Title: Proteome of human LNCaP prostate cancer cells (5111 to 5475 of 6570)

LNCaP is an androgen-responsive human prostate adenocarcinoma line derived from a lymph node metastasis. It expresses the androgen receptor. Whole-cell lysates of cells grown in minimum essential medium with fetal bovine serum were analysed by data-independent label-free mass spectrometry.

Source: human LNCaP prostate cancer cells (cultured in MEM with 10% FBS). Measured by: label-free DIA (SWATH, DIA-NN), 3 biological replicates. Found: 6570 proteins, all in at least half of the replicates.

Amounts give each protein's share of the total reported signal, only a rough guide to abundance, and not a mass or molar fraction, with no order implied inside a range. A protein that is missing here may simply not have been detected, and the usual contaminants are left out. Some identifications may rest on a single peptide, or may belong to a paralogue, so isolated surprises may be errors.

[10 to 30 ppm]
gene	name
ADAT3	Probable inactive tRNA-specific adenosine deaminase-like protein 3
ADGRE5	Adhesion G protein-coupled receptor E5
AFAP1	Actin filament-associated protein 1
AFG2B	ATPase family gene 2 protein homolog B
AGAP1	Arf-GAP with GTPase, ANK repeat and PH domain-containing protein 1
AGPAT2	1-acyl-sn-glycerol-3-phosphate acyltransferase beta
AKR1C3	Aldo-keto reductase family 1 member C3
AKTIP	AKT-interacting protein
ARHGEF37	Rho guanine nucleotide exchange factor 37
ARHGEF5	Rho guanine nucleotide exchange factor 5
ARID1B	AT-rich interactive domain-containing protein 1B
ARL6	ADP-ribosylation factor-like protein 6
ARMH3	Armadillo-like helical domain-containing protein 3
ARRB1	Beta-arrestin-1
ARRDC1	Arrestin domain-containing protein 1
ARSD	Arylsulfatase D
AS3MT	Arsenite methyltransferase
ASAP1	Arf-GAP with SH3 domain, ANK repeat and PH domain-containing protein 1
ASAP2	Arf-GAP with SH3 domain, ANK repeat and PH domain-containing protein 2
ATG2A	Autophagy-related protein 2 homolog A
ATP5PF	ATP synthase peripheral stalk subunit F6, mitochondrial
ATP7A	Copper-transporting ATPase 1
ATRX	Transcriptional regulator ATRX
B4GALT7	Beta-1,4-galactosyltransferase 7
BBX	HMG box transcription factor BBX
BIRC2	Baculoviral IAP repeat-containing protein 2
BLOC1S5	Biogenesis of lysosome-related organelles complex 1 subunit 5
BRAP	BRCA1-associated protein
BRF1	Transcription factor IIIB 90 kDa subunit
BTG1	Protein BTG1
C1orf122	Uncharacterized protein C1orf122
C1QL4	Complement C1q-like protein 4
C2CD2L	Phospholipid transfer protein C2CD2L
C4A/C4B	Complement C4-A
CACTIN	Splicing factor Cactin
CAMK2B	Calcium/calmodulin-dependent protein kinase type II subunit beta
CASP2	Caspase-2
CASTOR2	Cytosolic arginine sensor for mTORC1 subunit 2
CBLL1	E3 ubiquitin-protein ligase Hakai
CCDC186	Coiled-coil domain-containing protein 186
CCM2	Cerebral cavernous malformations 2 protein
CCNH	Cyclin-H
CDC42BPA	Serine/threonine-protein kinase MRCK alpha
CDK16	Cyclin-dependent kinase 16
CDKAL1	Threonylcarbamoyladenosine tRNA methylthiotransferase
CEP44	Centrosomal protein of 44 kDa
CEP76	Centrosomal protein of 76 kDa
CERS1	Ceramide synthase 1
CETN2	Centrin-2
CFAP36	Cilia- and flagella-associated protein 36
CHPF2	Chondroitin sulfate glucuronyltransferase
CHTF18	Chromosome transmission fidelity protein 18 homolog
CHTF8	Chromosome transmission fidelity protein 8 homolog
CHUK	Inhibitor of nuclear factor kappa-B kinase subunit alpha
CLMN	Calmin
CLN8	Protein CLN8
CLYBL	Citramalyl-CoA lyase, mitochondrial
CNEP1R1	Nuclear envelope phosphatase-regulatory subunit 1
CNNM3	Metal transporter CNNM3
CNNM4	Metal transporter CNNM4
CNOT4	CCR4-NOT transcription complex subunit 4
CNOT8	CCR4-NOT transcription complex subunit 8
COQ10B	Coenzyme Q-binding protein COQ10 homolog B, mitochondrial
COQ3	Ubiquinone biosynthesis O-methyltransferase, mitochondrial
COQ7	NADPH-dependent 3-demethoxyubiquinone 3-hydroxylase, mitochondrial
COQ8B	Atypical kinase COQ8B, mitochondrial
CPQ	Carboxypeptidase Q
CRCP	DNA-directed RNA polymerase III subunit RPC9
CXADR	Coxsackievirus and adenovirus receptor
CXXC1	CXXC-type zinc finger protein 1
CYTH2	Cytohesin-2
DCTN5	Dynactin subunit 5
DDHD2	Triacylglycerol hydrolase DDHD2
DDX60	Probable ATP-dependent RNA helicase DDX60
DENND11	DENN domain-containing protein 11
DHX32	Putative pre-mRNA-splicing factor ATP-dependent RNA helicase DHX32
DHX35	Probable ATP-dependent RNA helicase DHX35
DIP2C	Disco-interacting protein 2 homolog C
DMAC1	Distal membrane-arm assembly complex protein 1
DNAJB2	DnaJ homolog subfamily B member 2
DNAJC21	DnaJ homolog subfamily C member 21
DOP1B	Protein DOP1B
DSN1	Kinetochore-associated protein DSN1 homolog
DST	Dystonin
DTL	Denticleless protein homolog
DUS1L	tRNA-dihydrouridine(16/17) synthase [NAD(P)(+)]-like
DYM	Dymeclin
DYNLT1	Dynein light chain Tctex-type 1
E2F4	Transcription factor E2F4
ECE1	Endothelin-converting enzyme 1
EEPD1	Endonuclease/exonuclease/phosphatase family domain-containing protein 1
ELF2	ETS-related transcription factor Elf-2
ELL	RNA polymerase II elongation factor ELL
ELMO2	Engulfment and cell motility protein 2
ELOA	Elongin-A
EMSY	BRCA2-interacting transcriptional repressor EMSY
ENPP4	Bis(5'-adenosyl)-triphosphatase ENPP4
FAIM	Fas apoptotic inhibitory molecule 1
FAM111B	Serine protease FAM111B
FAM193A	Protein FAM193A
FAM234B	Protein FAM234B
FAM83H	Protein FAM83H
FAM86C2P/FAM86B2/FAM86B1/…	Putative protein FAM86C2P
FASTKD1	FAST kinase domain-containing protein 1, mitochondrial
FBLIM1	Filamin-binding LIM protein 1
FBXL8	F-box/LRR-repeat protein 8
FBXO3	F-box only protein 3
FBXO30	F-box only protein 30
FBXW9	F-box/WD repeat-containing protein 9
FGFR1OP2	FGFR1 oncogene partner 2
FGGY	FGGY carbohydrate kinase domain-containing protein
FKBP14	Peptidyl-prolyl cis-trans isomerase FKBP14
FUT11	GDP-fucose protein O-fucosyltransferase 4
GABARAPL1	Gamma-aminobutyric acid receptor-associated protein-like 1
GATAD2A	Transcriptional repressor p66-alpha
GATAD2B	Transcriptional repressor p66-beta
GBA2	Non-lysosomal glucosylceramidase
GDE1	Glycerophosphodiester phosphodiesterase 1
GFOD2	Glucose-fructose oxidoreductase domain-containing protein 2
GGA2	ADP-ribosylation factor-binding protein GGA2
GLIPR2	Golgi-associated plant pathogenesis-related protein 1
GNPTG	N-acetylglucosamine-1-phosphotransferase subunit gamma
GPALPP1	GPALPP motifs-containing protein 1
GPAT4	Glycerol-3-phosphate acyltransferase 4
GPATCH8	G patch domain-containing protein 8
GPN1	GPN-loop GTPase 1
GPS2	G protein pathway suppressor 2
GPX4	Phospholipid hydroperoxide glutathione peroxidase GPX4
GRN	Progranulin
GSKIP	GSK3B-interacting protein
H2AC4/H2AC25/H2AC6	Histone H2A type 1-B/E
HAUS1	HAUS augmin-like complex subunit 1
HAUS4	HAUS augmin-like complex subunit 4
HEATR3	HEAT repeat-containing protein 3
HECTD4	Probable E3 ubiquitin-protein ligase HECTD4
HELZ	Probable helicase with zinc finger domain
HOMER1	Homer protein homolog 1
HSP90AA2P	Heat shock protein HSP 90-alpha A2
HSP90AA4P	Putative heat shock protein HSP 90-alpha A4
HTT	Huntingtin
IGF1R	Insulin-like growth factor 1 receptor
IGF2BP2	Insulin-like growth factor 2 mRNA-binding protein 2
INPP5A	Inositol polyphosphate-5-phosphatase A
IRF2BP1	Interferon regulatory factor 2-binding protein 1
JMJD8	JmjC domain-containing protein 8
KANK2	KN motif and ankyrin repeat domain-containing protein 2
KAT7	Histone acetyltransferase KAT7
KBTBD4	Kelch repeat and BTB domain-containing protein 4
KDM6A	Lysine-specific demethylase 6A
KIAA1191	Putative monooxygenase p33MONOX
KIF1C	Kinesin-like protein KIF1C
KIF5C	Kinesin heavy chain isoform 5C
KLC3	Kinesin light chain 3
KLHL42	Kelch-like protein 42
LATS1	Serine/threonine-protein kinase LATS1
LIMS1	LIM and senescent cell antigen-like-containing domain protein 1
LLGL2	LLGL scribble cell polarity complex component 2
LMBRD2	G-protein coupled receptor-associated protein LMBRD2
LMO7	LIM domain only protein 7
LRCH3	DISP complex protein LRCH3
LRRC26	Leucine-rich repeat-containing protein 26
LYN	Tyrosine-protein kinase Lyn
MAFG	Transcription factor MafG
MALT1	Mucosa-associated lymphoid tissue lymphoma translocation protein 1
MAP3K11	Mitogen-activated protein kinase kinase kinase 11
MAP4K4	Mitogen-activated protein kinase kinase kinase kinase 4
MAPKAP1	Target of rapamycin complex 2 subunit MAPKAP1
MAPT	Microtubule-associated protein tau
MCL1	Induced myeloid leukemia cell differentiation protein Mcl-1
MEAK7	MTOR-associated protein MEAK7
MED13	Mediator of RNA polymerase II transcription subunit 13
MED15	Mediator of RNA polymerase II transcription subunit 15
MEST	Mesoderm-specific transcript homolog protein
METTL21A	Protein N-lysine methyltransferase METTL21A
MICAL3	[F-actin]-monooxygenase MICAL3
MID1IP1	Mid1-interacting protein 1
MIDEAS	Mitotic deacetylase-associated SANT domain protein
MIGA2	Mitoguardin 2
MKRN2	E3 ubiquitin-protein ligase makorin-2
MLPH	Melanophilin
MOCS2	Molybdopterin synthase catalytic subunit
MON1B	Vacuolar fusion protein MON1 homolog B
MPV17	Mitochondrial inner membrane protein Mpv17
MTFR1	Mitochondrial fission regulator 1
MTFR1L	Mitochondrial fission regulator 1-like
MTG2	Mitochondrial ribosome-associated GTPase 2
MTHFR	Methylenetetrahydrofolate reductase (NADPH)
MTMR12	Myotubularin-related protein 12
MYL6B	Myosin light chain 6B
N4BP1	NEDD4-binding protein 1
NAA20	N-alpha-acetyltransferase 20
NAALADL2	Inactive N-acetylated-alpha-linked acidic dipeptidase-like protein 2
NADSYN1	Glutamine-dependent NAD(+) synthetase
NAF1	H/ACA ribonucleoprotein complex non-core subunit NAF1
NAV1	Neuron navigator 1
NCBP2AS2	Protein NCBP2AS2
NDEL1	Nuclear distribution protein nudE-like 1
NDN	Necdin
NDUFA7	NADH dehydrogenase [ubiquinone] 1 alpha subcomplex subunit 7
NDUFV3	NADH dehydrogenase [ubiquinone] flavoprotein 3, mitochondrial
NFIA	Nuclear factor 1 A-type
NFKBIB	NF-kappa-B inhibitor beta
NFYA	Nuclear transcription factor Y subunit alpha
NIPBL	Nipped-B-like protein
NKAP	NF-kappa-B-activating protein
NKTR	NK-tumor recognition protein
NOL8	Nucleolar protein 8
NR2C1	Nuclear receptor subfamily 2 group C member 1
NRDE2	Nuclear exosome regulator NRDE2
NRP1	Neuropilin-1
NUDT22	Uridine diphosphate glucose pyrophosphatase NUDT22
NUTM2B/NUTM2E/NUTM2D/…	NUT family member 2B
NXT1	NTF2-related export protein 1
ORC4	Origin recognition complex subunit 4
OTUD4	OTU domain-containing protein 4
P2RX4	P2X purinoceptor 4
PALMD	Palmdelphin
PARP10	Protein mono-ADP-ribosyltransferase PARP10
PARP16	Protein mono-ADP-ribosyltransferase PARP16
PARP2	Poly [ADP-ribose] polymerase 2
PDCD2	Programmed cell death protein 2
PDSS2	All trans-polyprenyl-diphosphate synthase PDSS2
PEX1	Peroxisomal ATPase PEX1
PFDN1	Prefoldin subunit 1
PFKFB3	6-phosphofructo-2-kinase/fructose-2,6-bisphosphatase 3
PGAP2	Acyltransferase PGAP2
PGS1	CDP-diacylglycerol--glycerol-3-phosphate 3-phosphatidyltransferase, mitochondrial
PHACTR4	Phosphatase and actin regulator 4
PHKA2	Phosphorylase b kinase regulatory subunit alpha, liver isoform
PHLDA3	Pleckstrin homology-like domain family A member 3
PI4KB	Phosphatidylinositol 4-kinase beta
PIAS2	E3 SUMO-protein ligase PIAS2
PINX1	PIN2/TERF1-interacting telomerase inhibitor 1
PLOD2	Procollagen-lysine,2-oxoglutarate 5-dioxygenase 2
POLR2J/POLR2J2/POLR2J3	DNA-directed RNA polymerase II subunit RPB11-a
POLR2M	DNA-directed RNA polymerase II subunit GRINL1A
POMK	Protein O-mannose kinase
POT1	Protection of telomeres protein 1
POU2F1	POU domain, class 2, transcription factor 1
PPIC	Peptidyl-prolyl cis-trans isomerase C
PRKG1	cGMP-dependent protein kinase 1
PRKRIP1	PRKR-interacting protein 1
PSMB10	Proteasome subunit beta type-10
PSMB9	Proteasome subunit beta type-9
PTBP3	Polypyrimidine tract-binding protein 3
PTPN9	Tyrosine-protein phosphatase non-receptor type 9
RAB20	Ras-related protein Rab-20
RAB26	Ras-related protein Rab-26
RACGAP1	Rac GTPase-activating protein 1
RAD1	Cell cycle checkpoint protein RAD1
RAD17	Cell cycle checkpoint protein RAD17
RBFA	Putative ribosome-binding factor A, mitochondrial
RBM45	RNA-binding protein 45
RCAN3	Calcipressin-3
RETREG3	Reticulophagy regulator 3
RHBDD1	Rhomboid-related protein 4
RICTOR	Rapamycin-insensitive companion of mTOR
RIGI	Antiviral innate immune response receptor RIG-I
RILPL1	RILP-like protein 1
RIMOC1	RAB7A-interacting MON1-CCZ1 complex subunit 1
RNF103	E3 ubiquitin-protein ligase RNF103
RNF2	E3 ubiquitin-protein ligase RING2
RNF25	E3 ubiquitin-protein ligase RNF25
ROGDI	Protein rogdi homolog
RPUSD2	Pseudouridylate synthase RPUSD2
RSL24D1	Probable ribosome biogenesis protein RLP24
RTKN	Rhotekin
RUFY2	RUN and FYVE domain-containing protein 2
RUNDC1	RUN domain-containing protein 1
S100A13	Protein S100-A13
SAMD8	Sphingomyelin synthase-related protein 1
SAPCD2	Suppressor APC domain-containing protein 2
SCFD2	Sec1 family domain-containing protein 2
SETMAR	Histone-lysine N-methyltransferase SETMAR
SETX	Probable helicase senataxin
SGSM3	Small G protein signaling modulator 3
SHARPIN	Sharpin
SHROOM2	Protein Shroom2
SIN3B	Paired amphipathic helix protein Sin3b
SLC25A23	Mitochondrial adenyl nucleotide antiporter SLC25A23
SLC38A7	Sodium-coupled neutral amino acid transporter 7
SLC46A1	Proton-coupled folate transporter
SLC5A3	Sodium/myo-inositol cotransporter
SLC9A6	Sodium/hydrogen exchanger 6
SMCR8	Guanine nucleotide exchange protein SMCR8
SMG1	Serine/threonine-protein kinase SMG1
SMG7	Nonsense-mediated mRNA decay factor SMG7
SNX11	Sorting nexin-11
SNX7	Sorting nexin-7
SPECC1L	Cytospin-A
SPEN	Msx2-interacting protein
SPPL2A	Signal peptide peptidase-like 2A
SRD5A3	Polyprenal reductase
SRGAP2	SLIT-ROBO Rho GTPase-activating protein 2
ST14	Suppressor of tumorigenicity 14 protein
STAT2	Signal transducer and activator of transcription 2
STAU2	Double-stranded RNA-binding protein Staufen homolog 2
STBD1	Starch-binding domain-containing protein 1
STK10	Serine/threonine-protein kinase 10
STX18	Syntaxin-18
STX2	Syntaxin-2
STXBP5	Syntaxin-binding protein 5
SYTL1	Synaptotagmin-like protein 1
TAF1	Transcription initiation factor TFIID subunit 1
TAF6	Transcription initiation factor TFIID subunit 6
TARBP1	tRNA (guanosine(18)-2'-O)-methyltransferase TARBP1
TBC1D10A	TBC1 domain family member 10A
TBL1X	F-box-like/WD repeat-containing protein TBL1X
TCEAL3	Transcription elongation factor A protein-like 3
TCTN3	Tectonic-3
TEX2	Testis-expressed protein 2
TFE3	Transcription factor E3
TGM2	Protein-glutamine gamma-glutamyltransferase 2
THADA	tRNA (32-2'-O)-methyltransferase regulator THADA
TIMM9	Mitochondrial import inner membrane translocase subunit Tim9
TLE5	TLE family member 5
TLK1	Serine/threonine-protein kinase tousled-like 1
TMEM131	Transmembrane protein 131
TMEM208	Transmembrane protein 208
TMEM222	Transmembrane protein 222
TMEM263	Transmembrane protein 263
TMEM62	Transmembrane protein 62
TMTC3	Protein O-mannosyl-transferase TMTC3
TNRC6B	Trinucleotide repeat-containing gene 6B protein
TOP2A	DNA topoisomerase 2-alpha
TPX2	Targeting protein for Xklp2
TRAF6	TNF receptor-associated factor 6
TRAFD1	TRAF-type zinc finger domain-containing protein 1
TRAPPC9	Trafficking protein particle complex subunit 9
TRIM11	E3 ubiquitin-protein ligase TRIM11
TRIM36	E3 ubiquitin-protein ligase TRIM36
TRIM47	E3 ubiquitin-protein ligase TRIM47
TRIM65	E3 ubiquitin-protein ligase TRIM65
TRIT1	tRNA dimethylallyltransferase
TRMT13	tRNA:m(4)X modification enzyme TRM13 homolog
TRMT61A	tRNA (adenine(58)-N(1))-methyltransferase catalytic subunit TRMT61A
TSEN2	tRNA-splicing endonuclease subunit Sen2
TTC7B	Tetratricopeptide repeat protein 7B
TUSC3	Dolichyl-diphosphooligosaccharide--protein glycosyltransferase subunit TUSC3
TUT1	Speckle targeted PIP5K1A-regulated poly(A) polymerase
TYW5	tRNA wybutosine-synthesizing protein 5
UBAC1	Ubiquitin-associated domain-containing protein 1
ULK3	Serine/threonine-protein kinase ULK3
UNK	RING finger protein unkempt homolog
UPRT	Uracil phosphoribosyltransferase homolog
USP28	Ubiquitin carboxyl-terminal hydrolase 28
USP36	Ubiquitin carboxyl-terminal hydrolase 36
UVSSA	UV-stimulated scaffold protein A
VEZT	Vezatin
VPS37A	Vacuolar protein sorting-associated protein 37A
WAPL	Wings apart-like protein homolog
WDR74	WD repeat-containing protein 74
WDR81	WD repeat-containing protein 81
WRN	Bifunctional 3'-5' exonuclease/ATP-dependent helicase WRN
XPR1	Solute carrier family 53 member 1
ZC2HC1A	Zinc finger C2HC domain-containing protein 1A
ZC3H4	Zinc finger CCCH domain-containing protein 4
ZDHHC5	Palmitoyltransferase ZDHHC5
ZFTRAF1	Zinc finger TRAF-type-containing protein 1
ZFYVE1	Zinc finger FYVE domain-containing protein 1
ZFYVE16	Zinc finger FYVE domain-containing protein 16
ZNF143	Zinc finger protein 143
ZNF346	Zinc finger protein 346
ZNF787	Zinc finger protein 787
ZNF830	Zinc finger protein 830